**Protein SCAI (Scai) in Mus musculus**

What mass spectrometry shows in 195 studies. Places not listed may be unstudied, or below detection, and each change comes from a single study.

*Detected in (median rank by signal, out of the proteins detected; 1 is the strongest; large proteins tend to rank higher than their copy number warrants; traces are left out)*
  hippocampal CA pyramidal cell layer  rank 480 of 3800 (1 study)
  dentate gyrus granule cell layer  rank 530 of 3700 (1 study)
  prefrontal cortex  rank 780 of 5600 (4 studies, 700 to 1300)
  thalamus  rank 1200 of 8800 (1 study)
  primary neurons  rank 1500 of 9200 (1 study)
  cortex  rank 1000 of 4200 (3 studies, 480 to 1800)
  medial prefrontal cortex  rank 800 of 2400 (1 study)
  hippocampus  rank 1100 of 4300 (42 studies, middle half 950 to 1300)
  midbrain  rank 1200 of 5100 (1 study)
  cerebral cortex  rank 1200 of 4800 (14 studies, middle half 940 to 1400)
  brain  rank 1400 of 5300 (41 studies, middle half 1000 to 1800)
  hypothalamus  rank 1600 of 6200 (6 studies, 660 to 1800)
  striatum  rank 1600 of 6100 (6 studies, 1100 to 2500)
  dentate gyrus  rank 1300 of 3800 (2 studies, 1100 to 1500)
  corpus callosum  rank 1500 of 5100 (2 studies, 900 to 2100)
  neural retina  rank 1700 of 6200 (2 studies, 1600 to 1900)
  nucleus accumbens  rank 1400 of 3600 (2 studies, 1200 to 1600)
  cultured hippocampal neurons  rank 1600 of 4400 (1 study)
  cerebellum  rank 1600 of 4500 (10 studies, middle half 1100 to 2100)
  cortical neurons  rank 1700 of 4900 (7 studies, 910 to 3300)
  mixed forebrain culture  rank 1400 of 3300 (1 study)
  hippocampal graft (Homo sapiens with Mus musculus)  rank 2200 of 7600 (1 study)
  forebrain excitatory neurons  rank 1800 of 4700 (1 study)
  hippocampal neurons  rank 2200 of 7300 (2 studies, 1800 to 2700)
  retina  rank 1900 of 4800 (7 studies, 1300 to 2400)
  frontal cortex  rank 2100 of 5400 (2 studies, 1800 to 2300)
  forebrain  rank 2500 of 7600 (1 study)
  spinal cord  rank 2200 of 5300 (2 studies, 1800 to 2700)
  brainstem  rank 2200 of 5000 (2 studies, 1600 to 2800)
  cortical neurons (Mus musculus with West Nile virus)  rank 2300 of 4800 (1 study)
  spermatocytes  rank 2900 of 7000 (1 study)
  embryo head  rank 3300 of 7400 (1 study)
  spinal cord stem cell cultures  rank 2700 of 4900 (1 study)
  round spermatids  rank 3300 of 7000 (1 study)
  cortico-hippocampal neurons  rank 2500 of 4000 (1 study)
  circle of Willis  rank 2800 of 4000 (1 study)
  glomeruli  rank 4300 of 9700 (1 study)
  podocytes  rank 3900 of 7400 (1 study)
  brain endothelial cells  rank 3900 of 7200 (1 study)
  neuroblastoma tumor  rank 4400 of 8200 (2 studies, 3800 to 5000)
  CD8+ T cells  rank 4300 of 7700 (1 study)
  kidney  rank 4700 of 8200 (3 studies, 3700 to 5400)
  cardiac outflow tract  rank 4100 of 6200 (1 study)
  B cells  rank 4600 of 7500 (1 study)
  astrocytes  rank 4200 of 6200 (1 study)
  subcutaneous adipose tissue  rank 5200 of 8700 (1 study)
  kidney glomerulus  rank 5300 of 8800 (1 study)
  visceral adipose tissue  rank 5300 of 8700 (1 study)
  stomach  rank 5200 of 8000 (2 studies, 4800 to 5700)
  spermatogonia  rank 5000 of 7300 (1 study)
  testis  rank 5600 of 8900 (2 studies, 4600 to 6600)
  thoracic aorta  rank 5300 of 7900 (1 study)
  ovary  rank 5300 of 7900 (1 study)
  lung  rank 6500 of 9700 (1 study)

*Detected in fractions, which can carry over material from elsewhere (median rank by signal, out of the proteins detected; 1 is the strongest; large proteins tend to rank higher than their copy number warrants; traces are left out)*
  forebrain excitatory neurons, nucleus  rank 310 of 2100 (1 study)
  brain, membranes  rank 440 of 4300 (2 studies, 430 to 450)
  brain, synaptic vesicles  rank 430 of 3100 (1 study)
  hippocampus, FACS-sorted mossy fiber synaptosomes  rank 410 of 2400 (1 study)
  brain, synaptoneurosomes  rank 640 of 4300 (1 study)
  cerebral cortex, synaptoneurosomes  rank 930 of 8600 (1 study)
  brain, pericentric heterochromatin  rank 600 of 2800 (1 study)
  hippocampus, synaptosomes  rank 800 of 4800 (5 studies, 620 to 1300)
  cerebral cortex, synaptosomes  rank 930 of 6400 (2 studies, 680 to 1200)
  striatum, synaptic membranes  rank 620 of 2400 (1 study)
  brain, nucleus  rank 720 of 3100 (1 study)
  striatum synaptosomes, synaptosomes  rank 660 of 2500 (1 study)
  brain, extracellular vesicles  rank 800 of 3700 (1 study)
  hippocampus, synaptic membranes  rank 840 of 2900 (1 study)
  synaptosomes  rank 870 of 3000 (1 study)
  prefrontal cortex, synaptic membranes  rank 900 of 3100 (1 study)
  striatum, synaptosomes  rank 1500 of 7800 (1 study)
  cortical neuron neurites, neurites  rank 1300 of 4500 (1 study)
  inferior colliculus, synaptosome-enriched P2 fraction  rank 1400 of 4700 (1 study)
  hippocampus, cytosol  rank 1900 of 7800 (1 study)
  cerebral cortex, cytosol  rank 2300 of 8200 (1 study)

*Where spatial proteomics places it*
  nucleus  liver

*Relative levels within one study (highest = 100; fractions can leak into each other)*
  brain 100, kidney 13, liver 11
  brain 100, liver 22, kidney 20
  brain 100, subcutaneous white adipose tissue 8, stomach 7, gonadal adipose tissue 7, down to large intestine 7
  dorsal spinal cord 100, dorsal root ganglion 10
  fractions of neural stem cells: nucleus 100, cytosol 34, whole 34
  cerebellum 100, hippocampus 93, frontal cortex 86, striatum 75, down to olfactory bulb 47

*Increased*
  4 weeks vs 1 week of age — brain of C57BL/6J mice — 1.9x (n=9)
  50 nM rapamycin (40 h) vs DMSO in Ctu1 knockout cells — mouse EPP2 pancreatic cancer cells with doxycycline-induced Cas9 — 1.6x (n=5)
  50 nM rapamycin (40 h) vs DMSO in Elp3 knockout cells — mouse EPP2 pancreatic cancer cells with doxycycline-induced Cas9 — 1.9x (n=5)
  APP NL-G-F knock-in vs wild type, 12 months old — CD11b-positive microglia isolated from cerebrum of mice — 2.6x (n=3)

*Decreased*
  activated vs naive — primary B cells from mouse lymph nodes — quantified only in Naive (n=3)
  LPS and IL-4 (24 h) vs naive — CD19+ B cells sorted from lymph nodes of adult C57BL/6 mice — 2.2x (n=3)
  anti-CD40 (40 h) vs naive — B cells purified from lymph nodes of adult C57BL/6 mice — 2.4x (n=3)
  anti-CD40 + IL-4 (40 h) vs naive — B cells purified from lymph nodes of adult C57BL/6 mice — 1.8x (n=3)
  anti-IgM (40 h) vs naive — B cells purified from lymph nodes of adult C57BL/6 mice — 6.4x (n=3)
  anti-IgM + anti-CD40 (40 h) vs naive — B cells purified from lymph nodes of adult C57BL/6 mice — 5.6x (n=3); this study has 2 more such comparisons
  aged vs postnatal day 25 — brain of mice — 1.8x (n=3)
  4 weeks vs 1 week of age — kidney of C57BL/6J mice — 1.9x (n=10)

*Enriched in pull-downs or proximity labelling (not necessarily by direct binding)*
  anti-DDX41 pull-down from wild-type vs IgG control pull-down — anti-DDX41 or IgG immunoprecipitates from mouse retina — quantified only in WT DDX41 IP (n=4)

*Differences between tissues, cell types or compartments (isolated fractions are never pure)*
  brain capillary fraction vs whole brain lysate — Mus musculus — 1.5x lower (n=4)
  isolated brain endothelial cells vs full brain tissue — Mus musculus — 30x lower (n=4)
  dorsal spinal cord vs dorsal root ganglia — Mus musculus — 9.6x higher (n=6)
  kidney vs brain — Mus musculus — 8x lower (n=2)
  kidney vs brain — Mus musculus — 5x lower (n=2)
  liver vs brain — Mus musculus — 9.2x lower (n=2)
  liver vs brain — Mus musculus — 4.5x lower (n=2)
  nucleus vs whole cell input — mouse neural stem cells — 3x higher (n=4)
  nucleus vs cytosol — mouse neural stem cells — 2.9x higher (n=4)

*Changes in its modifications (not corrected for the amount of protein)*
  S43 and/or S44 phosphorylation (Q8C8N2): JAK2 V617F vs wild-type JAK2, both untreated — mouse Ba/F3 pro-B cells expressing JAK2 — quantified only in WT untreated (n=4)
  S43 and/or S44 phosphorylation (Q8C8N2): 32 °C vs 37 °C, both in 350 mOsm/l medium — quiescent primary lung fibroblasts from mice, grown to confluence in culture — 1.8x higher (n=2)